**XP_020922357.1 muscle-related coiled-coil protein, Sus scrofa**

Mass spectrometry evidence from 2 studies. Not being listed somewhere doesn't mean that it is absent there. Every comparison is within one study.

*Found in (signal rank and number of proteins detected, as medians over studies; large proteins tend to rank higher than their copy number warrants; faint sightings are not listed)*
- skeletal muscle | #260 of 1800 (2 studies, 230 to 280)
- skeletal muscle (thigh) | #260 of 1700 (1 study)
- skeletal muscle (upper arm) | #260 of 1600 (1 study)
- triceps brachii muscle | #230 of 950 (1 study)
- biceps femoris muscle | #260 of 910 (1 study)